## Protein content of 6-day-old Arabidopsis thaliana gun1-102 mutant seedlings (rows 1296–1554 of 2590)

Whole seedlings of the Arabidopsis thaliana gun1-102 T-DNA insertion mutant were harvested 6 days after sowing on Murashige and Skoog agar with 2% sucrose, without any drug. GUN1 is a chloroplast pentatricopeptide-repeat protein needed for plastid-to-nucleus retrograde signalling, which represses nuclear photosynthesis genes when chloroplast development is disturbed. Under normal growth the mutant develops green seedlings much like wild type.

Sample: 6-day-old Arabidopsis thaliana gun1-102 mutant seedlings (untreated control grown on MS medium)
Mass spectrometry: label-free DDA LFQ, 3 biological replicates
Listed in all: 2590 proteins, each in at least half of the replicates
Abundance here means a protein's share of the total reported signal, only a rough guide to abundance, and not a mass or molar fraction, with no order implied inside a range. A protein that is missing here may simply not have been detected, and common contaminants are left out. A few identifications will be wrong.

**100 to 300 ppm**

| Gene | Accession | Protein |
| --- | --- | --- |
| At3g18860 | Q9LHN3 | AT3g18860/MCB22_3 |
| At4g33760 | F4JJT9 | Aspartate--tRNA ligase, chloroplastic/mitochondrial |
| BIG3 | Q9LPC5 | Brefeldin A-inhibited guanine nucleotide-exchange protein 3 |
| FSD2 | Q9LU64 | Superoxide dismutase [Fe] 2, chloroplastic |
| GLP4 | P94014 | Germin-like protein subfamily 2 member 1 |
| HON4 | Q9LSK7 | At3g18035 |
| SDR1 | Q9M2E2 | (+)-neomenthol dehydrogenase |
| TIC214 | P56785 | Protein TIC 214 |

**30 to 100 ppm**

| Gene | Accession | Protein |
| --- | --- | --- |
| 4CL1 | Q42524 | 4-coumarate--CoA ligase 1 |
| ABCF1 | Q9FJH6 | ABC transporter F family member 1 |
| ABCF4 | Q9M1H3 | ABC transporter F family member 4 |
| ABCI7 | Q9LQK7 | Protein ABCI7, chloroplastic |
| ACBP4 | Q9MA55 | Acyl-CoA-binding domain-containing protein 4 |
| ACLB-2 | Q9FGX1 | ATP-citrate synthase beta chain protein 2 |
| ADK2 | Q9FK35 | Adenylate kinase 3 |
| ADNT1 | O04619 | Mitochondrial adenine nucleotide transporter ADNT1 |
| AGAL3 | Q8VXZ7 | Alpha-galactosidase 3 |
| AHA11/AHA4 | Q9LV11 | ATPase 11, plasma membrane-type |
| AIG2B | Q9MBH2 | Protein AIG2 B |
| AILP1 | Q94BR2 | Aluminum induced protein with YGL and LRDR motifs |
| AKHSDH2 | O81852 | Bifunctional aspartokinase/homoserine dehydrogenase 2, chloroplastic |
| AKR4C10 | Q84TF0 | Aldo-keto reductase family 4 member C10 |
| ALB3 | Q8LBP4 | Inner membrane protein ALBINO3, chloroplastic |
| ALY2 | Q8L719 | THO complex subunit 4B |
| AOC4 | Q93ZC5 | Allene oxide cyclase 4, chloroplastic |
| ARL8A | Q8VY57 | ADP-ribosylation factor-like protein 8a |
| ASD1 | Q9SG80 | Alpha-L-arabinofuranosidase 1 |
| ASE2 | Q9STG9 | Amidophosphoribosyltransferase 2, chloroplastic |
| At1g02150 | Q8LPS6 | Pentatricopeptide repeat-containing protein At1g02150 |
| At1g04420 | Q8VZ23 | NAD(P)-linked oxidoreductase superfamily protein |
| At1g06550 | Q9SHJ8 | 3-hydroxyisobutyryl-CoA hydrolase-like protein 5 |
| At1g21440 | Q501F7 | At1g21440 |
| At1g26550 | Q9FE18 | Peptidyl-prolyl cis-trans isomerase |
| At1g27090 | Q9LFX8 | Glycine-rich protein |
| At1g29350 | F4I1G1 | RNA polymerase II degradation factor-like protein (DUF1296) |
| At1g31730 | Q8L7A9 | AP-4 complex subunit epsilon |
| At1g44835 | Q8GXG9 | YbaK/aminoacyl-tRNA synthetase-associated domain-containing protein |
| At1g48610 | Q94AD1 | Putative DNA-binding protein At1g48610 |
| At1g52730 | Q9SSS7 | Serine-threonine kinase receptor-associated protein |
| At1g60070 | Q9ZUI6 | AP-1 complex subunit gamma-2 |
| At1g60420 | O80763 | Probable nucleoredoxin 1 |
| At1g64650 | Q6NLR2 | Molybdate-anion transporter |
| At1g67680 | Q9FXD4 | Signal recognition particle subunit SRP72 |
| At1g78820 | Q9ZVA1 | EP1-like glycoprotein 1 |
| At2g20760 | Q9SKU1 | Clathrin light chain 1 |
| At2g21160 | P45434 | Translocon-associated protein subunit alpha |
| At2g30620 | P26569 | Histone H1.2 |
| At2g30930 | O80858 | Expressed protein |
| At2g34460 | Q8H124 | Uncharacterized protein At2g34460, chloroplastic |
| At2g35010 | O64764 | Thioredoxin O1, mitochondrial |
| At2g37690 | Q84TI2 | phosphoribosylaminoimidazole carboxylase |
| At2g44920 | O22160 | Thylakoid lumenal 15 kDa protein 1, chloroplastic |
| At3g02420 | A0A178VC85 | Dihydroflavonol 4-reductase/flavanone protein |
| At3g02880 | Q9M8T0 | Probable inactive receptor kinase At3g02880 |
| At3g03100 | Q9M9M9 | Probable NADH dehydrogenase [ubiquinone] 1 alpha subcomplex subunit 12 |
| At3g12260 | Q9LHI0 | NADH dehydrogenase [ubiquinone] 1 alpha subcomplex subunit 6 |
| At3g22845 | Q9LIL4 | Transmembrane emp24 domain-containing protein p24beta3 |
| At3g26720 | P94078 | Alpha-mannosidase At3g26720 |
| At3g57050 | P53780 | Cystathionine beta-lyase, chloroplastic |
| At3g61870 | F4IX01 | Plant/protein |
| At4g02580 | O22769 | NADH dehydrogenase [ubiquinone] flavoprotein 2, mitochondrial |
| At4g08520 | Q8H1F4 | Coatomer subunit zeta-3 |
| At4g12600 | Q9SU26 | AT4g12600/T1P17_190 |
| At4g16260 | Q8VZJ2 | Probable glucan endo-1,3-beta-glucosidase At4g16260 |
| At4g18030 | Q94EJ6 | Probable methyltransferase PMT14 |
| At4g18810 | Q8VYA4 | At4g18810 |
| At4g39680 | O65655 | SAP domain-containing protein |
| At5g12950 | Q9LXU4 | Proline-tRNA ligase (DUF1680) |
| At5g13030 | Q9C5L8 | Selenoprotein O |
| At5g16400 | Q9XFH9 | Thioredoxin F2, chloroplastic |
| At5g19860 | Q7XA63 | At5g19860 |
| At5g35170 | Q8VYL1 | Adenylate kinase 5, chloroplastic |
| At5g38830 | B3LFA4 | Cysteine--tRNA ligase 2, cytoplasmic |
| At5g39410 | Q8LGI2 | Probable mitochondrial saccharopine dehydrogenase-like oxidoreductase At5g39410 |
| At5g42850 | Q9FMN4 | Thioredoxin-like protein Clot |
| At5g45950 | Q9FJ41 | GDSL esterase/lipase At5g45950 |
| At5g47840 | Q9FIJ7 | Adenylate kinase 2, chloroplastic |
| At5g51830 | Q9FLH8 | Probable fructokinase-7 |
| At5g53850 | Q9FN41 | Probable bifunctional methylthioribulose-1-phosphate dehydratase/enolase-phosphatase E1 |
| At5g61970 | Q9FH46 | Signal recognition particle subunit SRP68 |
| ATS1 | Q43307 | Glycerol-3-phosphate acyltransferase, chloroplastic |
| ATS3A | Q681K2 | Embryo-specific protein ATS3A |
| ATUSP | Q9M328 | AT3g53990 |
| AXX17_At1g60000 | A0A178W7G9 | BGLU22 |
| AXX17_At5g20770 | A0A178UL40 | Sucrose synthase |
| AXX17_At5g33550 | A0A178UTX9 | Peptidase S9 prolyl oligopeptidase catalytic domain-containing protein |
| AXX17_At5g39780 | A0A178UP13 | Metal-dependent protein hydrolase |
| BTF3 | Q9SMW7 | Basic transcription factor 3 |
| CAO | O22265 | Signal recognition particle 43 kDa protein, chloroplastic |
| CATHB3 | Q94K85 | Cathepsin B-like protease 3 |
| CBP1 | Q9ZV34 | At2g28790 |
| CCD1 | O65572 | Carotenoid 9,10(9',10')-cleavage dioxygenase 1 |
| CCT6B | Q8L7N0 | T-complex protein 1 subunit zeta 2 |
| CLB | Q9LEX1 | Calcium-dependent lipid-binding protein |
| CLC-A | P92941 | Chloride channel protein CLC-a |
| CLPR2 | Q9XJ36 | ATP-dependent Clp protease proteolytic subunit-related protein 2, chloroplastic |
| CML27 | Q9LE22 | Probable calcium-binding protein CML27 |
| CP33C | A8MS54 | RNA-binding (RRM/RBD/RNP motifs) family protein |
| CPN60B3 | C0Z361 | Chaperonin 60 subunit beta 3, chloroplastic |
| CRR41 | Q9C685 | Protein CHLORORESPIRATORY REDUCTION 41, chloroplastic |
| CSD1 | P24704 | Superoxide dismutase [Cu-Zn] 1 |
| CSD2 | O78310 | Superoxide dismutase [Cu-Zn] 2, chloroplastic |
| CSI1 | F4IIM1 | Protein CELLULOSE SYNTHASE INTERACTIVE 1 |
| CSP1 | O65639 | Cold shock protein 1 |
| CYP74A | Q96242 | Allene oxide synthase, chloroplastic |
| CYP84A1 | Q42600 | Cytochrome P450 84A1 |
| CYT1 | O22287 | Mannose-1-phosphate guanylyltransferase 1 |
| DHDPS2 | Q9FVC8 | 4-hydroxy-tetrahydrodipicolinate synthase 2, chloroplastic |
| DJ1B | Q9MAH3 | Protein DJ-1 homolog B |
| DRG3 | Q9SVA6 | Developmentally-regulated G-protein 3 |
| DRMH1 | P93017 | Dormancy-associated protein homolog 1 |
| DRT102 | Q05212 | DNA damage-repair/toleration protein DRT102 |
| ECA1 | P92939 | Calcium-transporting ATPase 1, endoplasmic reticulum-type |
| ECT2 | Q9LJE5 | YTH domain-containing protein ECT2 |
| EIF4G | Q76E23 | Eukaryotic translation initiation factor 4G |
| ENODL15 | Q9SZ51 | Early nodulin-like protein 15 |
| ENODL19 | Q9STZ8 | Early nodulin-like protein 19 |
| F15G16.210 | Q9M356 | Eukaryotic aspartyl protease family protein |
| F22D16.19 | Q9SRX5 | F22D16.19 protein |
| F26K24.7 | Q9SF20 | F26K24.7 protein |
| F6D8.27 | Q9SSQ3 | F6D8.27 protein |
| FAP1 | Q9M1X2 | Fatty-acid-binding protein 1 |
| FES1A | Q84J81 | Fes1A |
| FKBP12 | Q8LGG0 | Peptidyl-prolyl cis-trans isomerase FKBP12 |
| FKBP16-4 | Q9SR70 | Peptidyl-prolyl cis-trans isomerase FKBP16-4, chloroplastic |
| FOLD4 | O65271 | Bifunctional protein FolD 4, chloroplastic |
| FRO1 | Q9FJW4 | NADH dehydrogenase [ubiquinone] iron-sulfur protein 4, mitochondrial |
| GAL1 | Q9SEE5 | Galactokinase |
| GAMMACA3 | Q94AU7 | Gamma carbonic anhydrase 3, mitochondrial |
| GATB | Q9FV81 | Glutamyl-tRNA(Gln) amidotransferase subunit B, chloroplastic/mitochondrial |
| GDH1 | Q43314 | Glutamate dehydrogenase 1 |
| GET3A | Q949M9 | ATPase GET3A |
| GLUTRBP | Q9LU39 | Glutamyl-tRNA reductase-binding protein, chloroplastic |
| GLX2-2 | O24496 | Hydroxyacylglutathione hydrolase cytoplasmic |
| GLY3 | Q9C8L4 | Persulfide dioxygenase ETHE1 homolog, mitochondrial |
| GRF8 | P48348 | 14-3-3-like protein G-BOX factor 14 kappa |
| GRXS15 | Q8LBK6 | Monothiol glutaredoxin-S15, mitochondrial |
| GRXS17 | Q9ZPH2 | Monothiol glutaredoxin-S17 |
| GSDA | Q94BU8 | Guanosine deaminase |
| GWD3 | Q6ZY51 | Phosphoglucan, water dikinase, chloroplastic |
| GYRA | Q9CAF6 | DNA gyrase subunit A, chloroplastic/mitochondrial |
| HCF101 | Q6STH5 | Fe-S cluster assembly factor HCF101, chloroplastic |
| HCF173 | Q8W4D6 | Protein HIGH CHLOROPHYLL FLUORESCENCE PHENOTYPE 173, chloroplastic |
| HISN8 | Q9C5U8 | Histidinol dehydrogenase, chloroplastic |
| HMGS | P54873 | Hydroxymethylglutaryl-CoA synthase |
| HOP2 | Q5XEP2 | Hsp70-Hsp90 organizing protein 2 |
| HP30-1 | Q9SCK3 | Chloroplastic import inner membrane translocase subunit HP30-1 |
| HP30-2 | Q9FLT9 | Chloroplastic import inner membrane translocase subunit HP30-2 |
| HSP70-17/OFUT29 | F4JMJ1 | Heat shock 70 kDa protein 17 |
| HSP70-2/HSP70-18 | P22954 | Heat shock 70 kDa protein 2 |
| IMDH3 | Q9SA14 | 3-isopropylmalate dehydrogenase 3, chloroplastic |
| IMPA1 | Q96321 | Importin subunit alpha-1 |
| IRP5 | Q9LP53 | Alba DNA/RNA-binding protein |
| ISS1 | Q9C969 | Aromatic aminotransferase ISS1 |
| JAL4 | Q9LQ31 | Jacalin-related lectin 4 |
| KAS2 | Q9C9P4 | 3-oxoacyl-[acyl-carrier-protein] synthase II, chloroplastic |
| KEA2 | O65272 | K(+) efflux antiporter 2, chloroplastic |
| KLCR1 | O81629 | Protein KINESIN LIGHT CHAIN-RELATED 1 |
| LA1 | Q93ZV7 | La protein 1 |
| LIL3.2 | Q6NKS4 | Light-harvesting complex-like protein 3 isotype 2, chloroplastic |
| LSMT-L | Q9XI84 | [Fructose-bisphosphate aldolase]-lysine N-methyltransferase, chloroplastic |
| MAGO | O23676 | Protein mago nashi homolog |
| MBG8.2 | Q9FFV1 | At5g54760 |
| MIC60 | Q9ASV5 | MICOS complex subunit MIC60, mitochondrial |
| MIRO1 | Q8RXF8 | Mitochondrial Rho GTPase 1 |
| MORF2 | O22793 | Multiple organellar RNA editing factor 2, chloroplastic |
| MQJ2.6 | Q9FGH3 | Cinnamoyl-CoA reductase-like protein |
| MRH10.6 | F4K7E0 | Nuclear transport factor 2 (NTF2) family protein with RNA binding (RRM-RBD-RNP motifs) domain-containing protein |
| MRO11.7 | Q9FF91 | GPI-anchored adhesin-like protein |
| MSJ1.11 | Q9FMF9 | Nuclear protein-like |
| NAGK | Q9SCL7 | Acetylglutamate kinase, chloroplastic |
| NAP1;2 | Q9ZUP3 | Nucleosome assembly protein 1;2 |
| ndhH | P56753 | NAD(P)H-quinone oxidoreductase subunit H, chloroplastic |
| NLP3 | Q8RUF8 | Omega-amidase, chloroplastic |
| NMT1 | Q9FR44 | Phosphoethanolamine N-methyltransferase 1 |
| NOT10 | Q93ZI7 | AT5g35440/MOK9_2 |
| OEP24B | Q8H0Y1 | Outer envelope pore protein 24B, chloroplastic |
| OEP37 | O80565 | Outer envelope pore protein 37, chloroplastic |
| OST1B | Q9ZUA0 | Dolichyl-diphosphooligosaccharide--protein glycosyltransferase subunit 1B |
| OTU2 | Q9LPT6 | OVARIAN TUMOR DOMAIN-containing deubiquitinating enzyme 2 |
| OXR5 | Q9FKA3 | TLD-domain containing nucleolar protein |
| PAE11 | Q9FH82 | Pectin acetylesterase 11 |
| PAP85 | Q9LUJ7 | Vicilin-like seed storage protein At3g22640 |
| PCS1 | Q9S7Z3 | Glutathione gamma-glutamylcysteinyltransferase 1 |
| PDIL2-3 | O48773 | Protein disulfide-isomerase 2-3 |
| PER21 | Q42580 | Peroxidase 21 |
| PER30 | Q9LSY7 | Peroxidase 30 |
| PER31 | Q9LHA7 | Peroxidase 31 |
| PFK7/PFK3 | Q9C5J7 | ATP-dependent 6-phosphofructokinase 7 |
| PGL3 | Q84WW2 | 6-phosphogluconolactonase 3, chloroplastic |
| PHB1 | O49460 | Prohibitin-1, mitochondrial |
| PIN1 | Q9SL42 | Peptidyl-prolyl cis-trans isomerase Pin1 |
| PIP1.4 | Q39196 | Probable aquaporin PIP1-4 |
| PMD2 | Q9SHJ6 | Peroxisomal and mitochondrial division factor 2 |
| PP2AA3 | Q38951 | Serine/threonine-protein phosphatase 2A 65 kDa regulatory subunit A gamma isoform |
| PPD5 | P82715 | PsbP domain-containing protein 5, chloroplastic |
| PPD6 | Q9LXX5 | PsbP domain-containing protein 6, chloroplastic |
| PPL1 | P82538 | PsbP-like protein 1, chloroplastic |
| PRL1 | Q42384 | Protein pleiotropic regulatory locus 1 |
| PRP3 | Q9LZJ7 | Proline-rich protein 3 |
| PSAT2 | Q9SHP0 | Phosphoserine aminotransferase 2, chloroplastic |
| PTAC2 | Q9S7Q2 | Pentatricopeptide repeat-containing protein At1g74850, chloroplastic |
| PTP1 | O82656 | Protein-tyrosine-phosphatase PTP1 |
| PUR5 | Q05728 | Phosphoribosylformylglycinamidine cyclo-ligase, chloroplastic |
| PUR7 | P38025 | Phosphoribosylaminoimidazole-succinocarboxamide synthase, chloroplastic |
| RABA2C/RABA2B | Q96283 | Ras-related protein RABA2c |
| RAF1.2 | Q9SR19 | Rubisco accumulation factor 1.2, chloroplastic |
| RHON1 | Q94K75 | Rho-N domain-containing protein 1, chloroplastic |
| RIQ2 | Q94F10 | Transmembrane protein, putative (DUF1118) |
| RPL10AB | P59230 | Large ribosomal subunit protein uL1y |
| RPL36AA | O23290 | Large ribosomal subunit protein eL42z/eL42y |
| RPL5B | P49227 | Large ribosomal subunit protein uL18y |
| RPN9A | Q8RWF0 | 26S proteasome non-ATPase regulatory subunit 13 homolog A |
| rpoC2 | P56764 | DNA-directed RNA polymerase subunit beta'' |
| rps11 | P56802 | Small ribosomal subunit protein uS11c |
| RPS16-1 | O65686 | Small ribosomal subunit protein bS16cy |
| RPS21B | Q9M337 | Small ribosomal subunit protein eS21z |
| RPS29A | Q680P8 | Small ribosomal subunit protein uS14z/uS14y/uS14x |
| RPS31 | O80439 | Small ribosomal subunit protein bTHXc |
| S-ACP-DES6 | Q84VY3 | Stearoyl-[acyl-carrier-protein] 9-desaturase 6, chloroplastic |
| SAMC1 | Q94AG6 | S-adenosylmethionine carrier 1, chloroplastic/mitochondrial |
| SCPL34 | Q0WPR4 | Serine carboxypeptidase-like 34 |
| SEC23F | Q8VXX0 | Protein transport protein SEC23 F |
| SEC24B | Q9M291 | Protein transport protein SEC24 B |
| SEH | Q42566 | soluble epoxide hydrolase |
| SKL2 | O82290 | Probable inactive shikimate kinase like 2, chloroplastic |
| SKU5 | Q9SU40 | Monocopper oxidase-like protein SKU5 |
| SLY1 | Q9SL48 | SEC1 family transport protein SLY1 |
| SPDSYN2 | O48661 | Spermidine synthase 2 |
| SPS1 | Q94BT0 | Sucrose-phosphate synthase 1 |
| SR34A | A2RVS6 | Serine/arginine-rich splicing factor SR34A |
| SRP-54C | P49967 | Signal recognition particle subunit SRP54 3 |
| SUFE1 | Q84W65 | SufE-like protein 1, chloroplastic/mitochondrial |
| T20H2.2 | Q9LNU5 | T20H2.2 protein |
| T5P19_110 | Q9LXZ4 | GroES-like zinc-binding alcohol dehydrogenase family protein |
| T8P21.12 | Q9SH90 | Uncharacterized protein At2g37970 |
| TATB | Q9XH75 | Sec-independent protein translocase protein TATB, chloroplastic |
| TKL-2 | F4IW47 | Transketolase-2, chloroplastic |
| TMN12 | F4JRE0 | Transmembrane 9 superfamily member 12 |
| TOC33 | O23680 | Translocase of chloroplast 33, chloroplastic |
| TOM2AH2 | Q93XY5 | Tetraspanin-18 |
| TOM40-1 | Q9LHE5 | Mitochondrial import receptor subunit TOM40-1 |
| TRX5 | Q39241 | Thioredoxin H5 |
| U2A' | P43333 | U2 small nuclear ribonucleoprotein A' |
| UBA2 | P92974 | Ubiquitin-activating enzyme E1 2 |
| UGD3 | Q9LF33 | UDP-glucose 6-dehydrogenase 3 |
| UGE1 | Q42605 | Bifunctional UDP-glucose 4-epimerase and UDP-xylose 4-epimerase 1 |
| UGGT | Q0WL80 | UDP-glucose:glycoprotein glucosyltransferase |
| UGT85A2 | Q9ZWJ3 | UDP-glycosyltransferase 85A2 |
| UGT88A1 | Q9LK73 | UDP-glycosyltransferase 88A1 |
| UPL2 | Q8H0T4 | E3 ubiquitin-protein ligase UPL2 |
| VEP1 | Q9STX2 | 3-oxo-Delta(4,5)-steroid 5-beta-reductase |
| VHA-B2 | Q9SZN1 | V-type proton ATPase subunit B2 |
| VHA-F | Q9ZQX4 | V-type proton ATPase subunit F |
| VHA-G2 | O82629 | V-type proton ATPase subunit G2 |
| VSR4 | Q56ZQ3 | Vacuolar-sorting receptor 4 |
| WHY3 | Q66GR6 | Single-stranded DNA-binding protein WHY3, chloroplastic |
| WPP2 | Q9C500 | WPP domain-containing protein 2 |
| XPO1 | Q9SMV6 | Protein EXPORTIN 1A |